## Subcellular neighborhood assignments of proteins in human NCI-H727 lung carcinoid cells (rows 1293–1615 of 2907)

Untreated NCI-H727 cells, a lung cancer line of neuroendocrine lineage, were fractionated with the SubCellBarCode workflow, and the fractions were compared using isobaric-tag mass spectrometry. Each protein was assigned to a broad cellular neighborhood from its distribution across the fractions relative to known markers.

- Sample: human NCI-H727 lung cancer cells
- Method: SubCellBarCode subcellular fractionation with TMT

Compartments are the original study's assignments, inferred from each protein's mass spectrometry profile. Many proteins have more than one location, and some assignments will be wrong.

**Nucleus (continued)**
gene	accession	note
EME1	Q96AY2	
EMG1	Q92979	
EMSY	Q7Z589	
ENDOG	Q14249	annotated in UniProt as mitochondrion
ENDOU	P21128	annotated in UniProt as secreted
ENGASE	Q8NFI3	annotated in UniProt as cytoplasm and cytosol
ENOX1	Q8TC92	annotated in UniProt as cell membrane and secreted
ENTPD5	O75356	annotated in UniProt as endoplasmic reticulum and secreted
EOGT	Q5NDL2	annotated in UniProt as endoplasmic reticulum
EP300	Q09472	
EP400	Q96L91	
EPC1	Q9H2F5	
EPC2	Q52LR7	
ERAP1	Q9NZ08	annotated in UniProt as endoplasmic reticulum
ERAP2	Q6P179	annotated in UniProt as endoplasmic reticulum
ERCC2	P18074	
ERCC3	P19447	
ERCC4	Q92889	
ERCC5	P28715	
ERCC6	P0DP91	
ERCC8	Q13216	
ERI2	A8K979	
ERICH1	Q86X53	
ERO1A	Q96HE7	annotated in UniProt as endoplasmic reticulum and Golgi
ERO1B	Q86YB8	annotated in UniProt as endoplasmic reticulum
ERP29	P30040	annotated in UniProt as endoplasmic reticulum and melanosome
ERP44	Q9BS26	annotated in UniProt as endoplasmic reticulum
ESCO1	Q5FWF5	
ESCO2	Q56NI9	
ESF1	Q9H501	
ESRRA	P11474	
ESS2	Q96DF8	
ETFB	P38117	annotated in UniProt as mitochondrion
ETHE1	O95571	
ETV1	P50549	
ETV6	P41212	
EVPL	Q92817	annotated in UniProt as cell junction and desmosome
EXO1	Q9UQ84	
EXOSC1	Q9Y3B2	
EXOSC10	Q01780	
EXOSC2	Q13868	
EXOSC3	Q9NQT5	
EXOSC4	Q9NPD3	
EXOSC5	Q9NQT4	
EXOSC6	Q5RKV6	
EXOSC7	Q15024	
EXOSC8	Q96B26	
EXOSC9	Q06265	
FAHD1	Q6P587	annotated in UniProt as mitochondrion and cytoplasm
FAM111A	Q96PZ2	
FAM111B	Q6SJ93	
FAM120A	Q9NZB2	annotated in UniProt as cytoplasm and cell membrane
FAM120C	Q9NX05	
FAM133B	Q5BKY9	
FAM136A	Q96C01	
FAM169A	Q9Y6X4	
FAM204A	Q9H8W3	
FAM32A	Q9Y421	
FAM76A	Q8TAV0	
FAM76B	Q5HYJ3	
FAM98A	Q8NCA5	
FAM98B	Q52LJ0	
FASTK	Q14296	annotated in UniProt as mitochondrion
FAU	P62861	
FBL	P22087	
FBN2	P35556	annotated in UniProt as secreted and extracellular space
FBRS	Q9HAH7	
FBXL19	Q6PCT2	
FBXL6	Q8N531	
FBXO38	Q6PIJ6	
FBXW4	P57775	
FBXW7	Q969H0	
FCF1	Q9Y324	
FDX1	P10109	annotated in UniProt as mitochondrion
FEN1	P39748	
FGFR1OP2	Q9NVK5	annotated in UniProt as cytoplasm
FH	P07954	
FIP1L1	Q6UN15	
FIZ1	Q96SL8	
FKBP10	Q96AY3	annotated in UniProt as endoplasmic reticulum
FKBP14	Q9NWM8	annotated in UniProt as endoplasmic reticulum
FKBP2	P26885	annotated in UniProt as endoplasmic reticulum
FKBP5	Q13451	
FKBP7	Q9Y680	annotated in UniProt as endoplasmic reticulum
FKBP9	O95302	annotated in UniProt as endoplasmic reticulum
FLYWCH1	Q4VC44	
FMC1	Q96HJ9	annotated in UniProt as mitochondrion
FNBP4	Q8N3X1	
FOXC1	Q12948	
FOXJ2	Q9P0K8	
FOXK1	P85037	
FOXK2	Q01167	
FOXM1	Q08050	
FOXP2	O15409	
FRG1	Q14331	
FSAF1	Q8NDD1	
FSBP	O95073	
FSTL5	Q8N475	annotated in UniProt as secreted
FTSJ3	Q8IY81	
FUBP1	Q96AE4	
FUBP3	Q96I24	
FUCA1	P04066	annotated in UniProt as lysosome
FUCA2	Q9BTY2	annotated in UniProt as secreted
FUS	P35637	
FUT11	Q495W5	annotated in UniProt as endoplasmic reticulum
FXN	Q16595	annotated in UniProt as mitochondrion and cytoplasm
FYTTD1	Q96QD9	
FZR1	Q9UM11	
G3BP2	Q9UN86	annotated in UniProt as cytoplasm and stress granule
GABPA	Q06546	
GABPB1	Q06547	
GALNS	P34059	annotated in UniProt as lysosome
GANAB	Q14697	annotated in UniProt as endoplasmic reticulum and Golgi
GANC	Q8TET4	
GAR1	Q9NY12	
GATAD1	Q8WUU5	
GATAD2A	Q86YP4	
GATAD2B	Q8WXI9	
GCC1	Q96CN9	annotated in UniProt as cytoplasm and Golgi
GCDH	Q92947	annotated in UniProt as mitochondrion
GEMIN2	O14893	
GEMIN8	Q9NWZ8	
GFER	P55789	annotated in UniProt as mitochondrion and cytoplasm
GFM1	Q96RP9	annotated in UniProt as mitochondrion
GIGYF2	Q6Y7W6	
GIN1	Q9NXP7	
GJC1	P36383	annotated in UniProt as cell membrane and cell junction
GLA	P06280	annotated in UniProt as lysosome
GLB1L	Q6UWU2	annotated in UniProt as secreted
GLS2	Q9UI32	annotated in UniProt as mitochondrion
GLUD1	P00367	annotated in UniProt as mitochondrion and endoplasmic reticulum
GLUD2	P49448	annotated in UniProt as mitochondrion
GLYR1	Q49A26	
GMCL1	Q96IK5	
GMEB1	Q9Y692	
GMEB2	Q9UKD1	
GNG7	O60262	annotated in UniProt as cell membrane
GNL2	Q13823	
GNL3	Q9BVP2	
GOLGA4	Q13439	annotated in UniProt as cytoplasm and Golgi
GON4L	Q3T8J9	
GON7	Q9BXV9	
GORAB	Q5T7V8	annotated in UniProt as cytoplasm and Golgi
GPALPP1	Q8IXQ4	
GPANK1	O95872	
GPATCH1	Q9BRR8	
GPATCH8	Q9UKJ3	
GPBP1	Q86WP2	
GPC3	P51654	annotated in UniProt as cell membrane
GPKOW	Q92917	
GPS2	Q13227	
GPT2	Q8TD30	
GRHL1	Q9NZI5	
GRHL2	Q6ISB3	
GRM1	Q13255	annotated in UniProt as cell membrane and postsynaptic cell membrane
GRPEL1	Q9HAV7	annotated in UniProt as mitochondrion
GRWD1	Q9BQ67	
GSE1	Q14687	
GTF2E2	P29084	
GTF2F1	P35269	
GTF2F2	P13984	
GTF2H1	P32780	
GTF2H3	Q13889	
GTF2H4	Q92759	
GTF2H5	Q6ZYL4	
GTF2I	P78347	
GTF3C1	Q12789	
GTF3C2	Q8WUA4	
GTF3C3	Q9Y5Q9	
GTF3C4	Q9UKN8	
GTF3C5	Q9Y5Q8	
GTF3C6	Q969F1	
GTPBP4	Q9BZE4	
GYS1	P13807	
GZF1	Q9H116	
H6PD	O95479	annotated in UniProt as endoplasmic reticulum
HABP4	Q5JVS0	
HCFC1	P51610	
HCFC2	Q9Y5Z7	
HDAC1	Q13547	
HDAC2	Q92769	
HDAC3	O15379	
HDGFL3	Q9Y3E1	
HDLBP	Q00341	
HEATR1	Q9H583	
HELZ2	Q9BYK8	annotated in UniProt as cytoplasm
HEXA	P06865	annotated in UniProt as lysosome
HEXB	P07686	annotated in UniProt as lysosome and cytoplasmic vesicle
HEXIM1	O94992	
HIBCH	Q6NVY1	annotated in UniProt as mitochondrion
HINT2	Q9BX68	annotated in UniProt as mitochondrion
HIPK2	Q9H2X6	
HIRA	P54198	
HIRIP3	Q9BW71	
HIVEP3	Q5T1R4	
HJURP	Q8NCD3	
HLTF	Q14527	
HMG20A	Q9NP66	
HMG20B	Q9P0W2	
HMGXB3	Q12766	
HMGXB4	Q9UGU5	
HNF1A	P20823	
HNF1B	P35680	
HNF4A	P41235	
HNRNPA0	Q13151	
HNRNPA1	P09651	
HNRNPA2B1	P22626	
HNRNPA3	P51991	
HNRNPAB	Q99729	
HNRNPC	P07910	
HNRNPDL	O14979	
HNRNPH2	P55795	
HNRNPH3	P31942	
HNRNPK	P61978	
HNRNPL	P14866	
HNRNPLL	Q8WVV9	
HNRNPM	P52272	
HNRNPR	O43390	
HNRNPU	Q00839	
HNRNPUL1	Q9BUJ2	
HNRNPUL2	Q1KMD3	
HOMER2	Q9NSB8	annotated in UniProt as cytoplasm and cell membrane
HOMEZ	Q8IX15	
HOXA11	P31270	
HOXB6	P17509	
HOXB7	P09629	
HOXB8	P17481	
HOXB9	P17482	
HOXC10	Q9NYD6	
HOXD8	P13378	
HSD17B8	Q92506	annotated in UniProt as mitochondrion
HSP90B1	P14625	annotated in UniProt as endoplasmic reticulum and sarcoplasmic reticulum lumen
HSPA5	P11021	annotated in UniProt as endoplasmic reticulum and melanosome
HSPA9	P38646	
HTATSF1	O43719	
HTD2	P86397	annotated in UniProt as mitochondrion
HYOU1	Q9Y4L1	annotated in UniProt as endoplasmic reticulum
IARS2	Q9NSE4	annotated in UniProt as mitochondrion
IDH3A	P50213	annotated in UniProt as mitochondrion
IDH3B	O43837	annotated in UniProt as mitochondrion
IDH3G	P51553	annotated in UniProt as mitochondrion
IDUA	P35475	annotated in UniProt as lysosome
IFI16	Q16666	
IFI30	P13284	annotated in UniProt as secreted and lysosome
IFITM3	Q01628	annotated in UniProt as cell membrane and late endosome membrane
IFNLR1	Q8IU57	annotated in UniProt as membrane
IGF2BP1	Q9NZI8	
IGF2BP2	Q9Y6M1	
IGF2BP3	O00425	
IGFBP1	P08833	annotated in UniProt as secreted
IGFBP2	P18065	annotated in UniProt as secreted
IGFBP3	P17936	
IGFBP5	P24593	
IGFBP6	P24592	annotated in UniProt as secreted
IGFN1	Q86VF2	
IGHMBP2	P38935	
IK	Q13123	
IKZF5	Q9H5V7	
ILF2	Q12905	
ILF3	Q12906	
IMP3	Q9NV31	
IMP4	Q96G21	
INCENP	Q9NQS7	
ING3	Q9NXR8	
ING4	Q9UNL4	
ING5	Q8WYH8	
INIP	Q9NRY2	
INO80C	Q6PI98	
INO80D	Q53TQ3	
INSM1	Q01101	
INTS12	Q96CB8	
INTS13	Q9NVM9	
INTS14	Q96SY0	
INTS2	Q9H0H0	
INTS4	Q96HW7	
INTS6	Q9UL03	
IQCE	Q6IPM2	annotated in UniProt as cell projection and cilium membrane
IRF2	P14316	
IRF2BP1	Q8IU81	
IRF2BP2	Q7Z5L9	
IRF2BPL	Q9H1B7	
IRX2	Q9BZI1	
IRX5	P78411	
ISCU	Q9H1K1	
ISG20L2	Q9H9L3	
ISL2	Q96A47	
ITGB3BP	Q13352	
ITPKB	P27987	annotated in UniProt as cytoplasm and cytoskeleton
ITSN2	Q9NZM3	annotated in UniProt as cytoplasm
IVD	P26440	annotated in UniProt as mitochondrion
IWS1	Q96ST2	
IZUMO1	Q8IYV9	annotated in UniProt as cell membrane and cytoplasmic vesicle
JARID2	Q92833	
JMJD1C	Q15652	
JMJD6	Q6NYC1	
KANSL1	Q7Z3B3	
KANSL3	Q9P2N6	
KAT14	Q9H8E8	
KAT2A	Q92830	
KAT2B	Q92831	
KAT5	Q92993	
KAT6A	Q92794	
KAT8	Q9H7Z6	
KCNK6	Q9Y257	annotated in UniProt as late endosome membrane and lysosome
KCTD1	Q719H9	
KCTD15	Q96SI1	
KCTD18	Q6PI47	
KCTD8	Q6ZWB6	annotated in UniProt as presynaptic cell membrane and postsynaptic cell membrane
KDELC1	L8EAD3	
KDM1A	O60341	
KDM1B	Q8NB78	
KDM2A	Q9Y2K7	
KDM3A	Q9Y4C1	
KDM3B	Q7LBC6	
KDM4A	O75164	
KDM4B	O94953	
KDM4C	Q9H3R0	
KDM6A	O15550	
KHDC4	Q7Z7F0	
KHDRBS1	Q07666	
KHDRBS2	Q5VWX1	
KHDRBS3	O75525	
KHSRP	Q92945	